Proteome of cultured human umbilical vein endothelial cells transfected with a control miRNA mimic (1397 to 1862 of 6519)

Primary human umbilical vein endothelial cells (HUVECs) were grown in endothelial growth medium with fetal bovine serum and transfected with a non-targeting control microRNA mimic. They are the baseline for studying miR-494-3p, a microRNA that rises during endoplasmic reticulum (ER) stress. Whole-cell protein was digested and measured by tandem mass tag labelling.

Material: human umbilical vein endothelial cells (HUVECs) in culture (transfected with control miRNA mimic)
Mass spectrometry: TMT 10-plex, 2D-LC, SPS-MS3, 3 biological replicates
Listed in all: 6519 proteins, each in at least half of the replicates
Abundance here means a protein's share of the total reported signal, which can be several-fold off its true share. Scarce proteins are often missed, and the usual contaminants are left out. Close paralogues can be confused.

rank	gene	abundance (ppm)
1397	TUBB3	130
1398	UBTF	130
1399	CTSZ	120
1400	IMPA1	120
1401	GNG12	120
1402	MIX23	120
1403	CCDC6	120
1404	NDUFS3	120
1405	P4HA2	120
1406	DDX39A	120
1407	SART1	120
1408	SUMF2	120
1409	PHGDH	120
1410	MCM5	120
1411	NDUFV1	120
1412	ARFGAP1	120
1413	EIF3K	120
1414	OCIAD2	120
1415	UBXN4	120
1416	SKIC2	120
1417	GPS1	120
1418	TBL2	120
1419	EXOC1	120
1420	ATP5F1D	120
1421	HEATR1	120
1422	CCDC86	120
1423	NUP214	120
1424	PGRMC2	120
1425	PES1	120
1426	SAFB2	120
1427	HEXA	120
1428	ITPA	120
1429	PVR	120
1430	CLINT1	120
1431	GYS1	120
1432	ARHGAP1	120
1433	COPS8	120
1434	U2SURP	120
1435	HNRNPH3	120
1436	PBXIP1	120
1437	EPS15L1	120
1438	SMCHD1	120
1439	RBBP7	120
1440	ISOC1	120
1441	CNRIP1	120
1442	ARF6	120
1443	INF2	120
1444	MTA2	120
1445	POLR2A	120
1446	CRK	120
1447	FKBP11	120
1448	TFPI2	120
1449	TGFBR2	120
1450	SARNP	120
1451	BANF1	120
1452	SPTLC1	120
1453	PDS5B	120
1454	STXBP3	120
1455	TRIR	120
1456	SAFB	120
1457	MYO1B	120
1458	TSPO	120
1459	UBFD1	120
1460	LPP	120
1461	NEDD8	120
1462	CDK1	120
1463	TRIP12	120
1464	TSFM	120
1465	LUC7L2	120
1466	RPS29	120
1467	ERH	120
1468	DIS3	120
1469	RAE1	120
1470	EIF2B1	120
1471	UCHL5	120
1472	SAMHD1	120
1473	BLVRB	120
1474	ATP1B1	120
1475	VPS13C	120
1476	PDIA5	120
1477	GYG1	120
1478	ARHGAP29	120
1479	SRPK1	120
1480	PRRC2A	120
1481	ARHGEF2	120
1482	PFN2	110
1483	SNX9	110
1484	RPL7L1	110
1485	GLRX	110
1486	COPZ1	110
1487	CLTB	110
1488	LRRC40	110
1489	IVD	110
1490	VAPB	110
1491	UTP20	110
1492	RRP12	110
1493	GORASP2	110
1494	PBDC1	110
1495	PLXNB2	110
1496	PLD3	110
1497	BPNT1	110
1498	SEC11A	110
1499	LRRFIP2	110
1500	EPS15	110
1501	TMEM214	110
1502	DNAJC9	110
1503	RBM26	110
1504	GTPBP1	110
1505	ADRM1	110
1506	POLR1A	110
1507	UQCRB	110
1508	ILVBL	110
1509	ERLIN2	110
1510	DHX30	110
1511	ACTL6A	110
1512	BAX	110
1513	LYPLA1	110
1514	PIN1	110
1515	MRPS27	110
1516	DNMBP	110
1517	SH3PXD2B	110
1518	ARL6IP1	110
1519	TOMM5	110
1520	GFUS	110
1521	GOLGA2	110
1522	LSM4	110
1523	BOP1	110
1524	MT-CO2	110
1525	LAMTOR1	110
1526	PABPN1	110
1527	TSG101	110
1528	SEC61A1	110
1529	ARPP19	110
1530	NECAP2	110
1531	ROCK1	110
1532	EIF4G3	110
1533	UBQLN1	110
1534	NT5DC2	110
1535	RPL35A	110
1536	SNAP29	110
1537	ARAP3	110
1538	AP2S1	110
1539	POGLUT3	110
1540	FTH1	110
1541	ACSL4	110
1542	SRRM1	110
1543	KDR	110
1544	ERC1	110
1545	BRIX1	110
1546	NAE1	110
1547	PTMS	110
1548	RAD50	110
1549	ABCC1	110
1550	PCDH1	110
1551	DAZAP1	110
1552	EMC7	110
1553	NECTIN2	110
1554	PPID	110
1555	FARSA	110
1556	TECR	110
1557	CLPX	110
1558	JPT1	110
1559	CTSA	110
1560	CPSF6	110
1561	UFD1	110
1562	USP10	110
1563	STX7	100
1564	MRPL11	100
1565	ATP6V1C1	100
1566	DNAJC5	100
1567	OXSR1	100
1568	FAM50A	100
1569	AASDHPPT	100
1570	WDFY1	100
1571	PTTG1IP	100
1572	DARS2	100
1573	TOMM34	100
1574	NCAPD2	100
1575	PGK2	100
1576	RPS21	100
1577	ASL	100
1578	CYB5R1	100
1579	CNPY2	100
1580	SFXN1	100
1581	DCUN1D1	100
1582	MAN2A1	100
1583	GMPPA	100
1584	RAD23A	100
1585	MYO9B	100
1586	ACADM	100
1587	DDX47	100
1588	SF1	100
1589	BAG6	100
1590	ARPC5L	100
1591	SAMM50	100
1592	NAA10	100
1593	CDH2	100
1594	EDC4	100
1595	HDAC2	100
1596	STKLD1	100
1597	GBA1	100
1598	CORO7	100
1599	RAB32	100
1600	VRK1	100
1601	RDH11	100
1602	SF3A2	100
1603	ZC3HAV1	100
1604	ABRACL	100
1605	FAM98B	100
1606	DYNLT1	100
1607	ZPR1	100
1608	SNU13	100
1609	NUCKS1	100
1610	TMTC3	100
1611	CRELD2	100
1612	WDR43	100
1613	ACAT2	100
1614	NMT2	100
1615	PPIF	100
1616	ACBD3	99
1617	PLCB3	99
1618	GGCT	99
1619	DFFA	99
1620	NOS3	99
1621	CSNK2B	99
1622	GAPVD1	99
1623	TACC1	99
1624	HERC4	99
1625	HNRNPA0	99
1626	PDCD6	99
1627	MPRIP	99
1628	SPR	98
1629	CBFB	98
1630	NOTCH1	98
1631	FAHD1	98
1632	TXNDC9	98
1633	APLP2	98
1634	GRSF1	98
1635	LAMP2	98
1636	GBP1	98
1637	MON2	98
1638	ADAM10	98
1639	NHLRC2	97
1640	TIMM50	97
1641	ARL2	97
1642	SNRNP40	97
1643	MAP4K4	97
1644	VPS25	97
1645	SAP18	97
1646	TIAL1	97
1647	TCEA1	97
1648	SNCA	97
1649	STX12	97
1650	CEBPZ	97
1651	AIP	97
1652	NXF1	97
1653	SUN1	97
1654	GAK	97
1655	ATP5MJ	97
1656	POR	97
1657	COX7A2	96
1658	PPP5C	96
1659	PYCR2	96
1660	NIT2	96
1661	UTP4	96
1662	PCM1	96
1663	ARHGEF10	96
1664	KPNA3	96
1665	EXOSC10	96
1666	APOL2	96
1667	FAM3C	95
1668	NUFIP2	95
1669	MAN2B1	95
1670	IK	95
1671	CEP170	95
1672	MTAP	95
1673	CRIM1	95
1674	BOLA2	95
1675	RELA	95
1676	NDUFA5	95
1677	PLPBP	95
1678	TMED4	95
1679	YARS2	95
1680	MRPL38	95
1681	PSMD9	94
1682	PODXL	94
1683	ATP5MG	94
1684	MRPL15	94
1685	CNBP	94
1686	TOMM22	94
1687	EXOC8	94
1688	SRSF11	94
1689	MRPL9	93
1690	OCIAD1	93
1691	ME1	93
1692	SLC7A11	93
1693	EXOC2	93
1694	CLCC1	92
1695	ADA	92
1696	DNAJC10	92
1697	PTCD3	92
1698	TIMP2	92
1699	YES1	92
1700	NRBP1	92
1701	STT3B	91
1702	BYSL	91
1703	PMM2	91
1704	CHID1	91
1705	ARFGEF1	91
1706	FIS1	91
1707	NUP153	91
1708	BIN1	91
1709	FTO	91
1710	SPART	91
1711	SMAP	91
1712	ABCF3	91
1713	METAP2	90
1714	PLD1	90
1715	MRPL49	90
1716	BUB3	90
1717	PAFAH1B3	90
1718	CD55	90
1719	UQCRQ	90
1720	UBE2O	90
1721	PRPF31	90
1722	MRPS7	89
1723	PLA2G4A	89
1724	KYAT3	89
1725	GBA2	89
1726	NAA25	89
1727	ADD1	88
1728	BGN	88
1729	ATXN2	88
1730	CHP1	88
1731	SULT1E1	88
1732	NRP2	88
1733	PWP2	88
1734	CAPG	88
1735	RABGAP1	88
1736	GAA	88
1737	TAX1BP3	87
1738	BICD2	87
1739	PARVB	87
1740	SNRPA	87
1741	MTHFD2	87
1742	PPT1	87
1743	SRP9	87
1744	CSNK1A1	87
1745	CLUH	87
1746	ESAM	87
1747	RENBP	87
1748	PPP1R14B	87
1749	TTYH3	87
1750	HSPA4L	86
1751	MOV10	86
1752	SGSH	86
1753	MAGT1	86
1754	COL4A1	86
1755	ATP6V1D	86
1756	PTPN23	86
1757	BMS1	86
1758	RRAS2	86
1759	UTP14A	85
1760	TBC1D13	85
1761	TRIP13	85
1762	GNL1	85
1763	ATP6V1H	85
1764	NMD3	85
1765	NUP50	85
1766	AP3M1	85
1767	LSM7	85
1768	TRIP4	85
1769	GIGYF2	85
1770	ATXN10	85
1771	PKN2	85
1772	SMARCC2	85
1773	CPSF1	85
1774	MCMBP	85
1775	GLCE	84
1776	BMX	84
1777	SEC24A	84
1778	GALE	84
1779	SNW1	84
1780	BCAR1	84
1781	NDUFV2	84
1782	NDUFC2	84
1783	NIPSNAP2	84
1784	POGLUT2	84
1785	AFAP1	84
1786	UBL4A	84
1787	PPP6R3	84
1788	AVEN	84
1789	TOM1	83
1790	PMVK	83
1791	SRSF4	83
1792	IL6ST	83
1793	FNBP1L	83
1794	TSNAX	83
1795	STXBP2	83
1796	PDHA1	83
1797	SF3B4	83
1798	TM9SF2	83
1799	CISD2	83
1800	NDUFS6	83
1801	SFXN3	83
1802	SF3B5	83
1803	RAB35	82
1804	MAN1B1	82
1805	CAVIN3	82
1806	METAP1	82
1807	HNRNPA1	82
1808	ITSN1	82
1809	CCDC25	82
1810	TANC1	82
1811	SET	82
1812	POLR2L	82
1813	XPOT	82
1814	FHL1	82
1815	UBL5	82
1816	HMOX1	82
1817	BTF3L4	82
1818	NSDHL	81
1819	ALDH3A2	81
1820	AGO2	81
1821	PTGES2	81
1822	ITGB3	81
1823	SEPHS1	81
1824	PHLDB1	81
1825	SURF4	81
1826	SEC62	81
1827	DPM1	81
1828	SERPINB8	81
1829	HNRNPLL	81
1830	MYCBP	81
1831	AKT1	81
1832	BDH2	81
1833	TCIRG1	80
1834	IRGQ	80
1835	ABHD10	80
1836	PDCL3	80
1837	SACS	80
1838	PELP1	80
1839	PRP4K	80
1840	CLPP	80
1841	MRE11	80
1842	PPP4R1	80
1843	CDK17	80
1844	TMSB10	80
1845	RANBP3	79
1846	TUBB2A	79
1847	LYPLAL1	79
1848	TRIM21	79
1849	DYNLRB1	79
1850	OGA	79
1851	ATAD3A	79
1852	MIF	79
1853	PPP1R8	79
1854	ALG1	79
1855	EIF1	79
1856	GPX8	78
1857	NUP160	78
1858	STAM	78
1859	DDX27	78
1860	MSH2	78
1861	ABCD3	78
1862	TTC1	78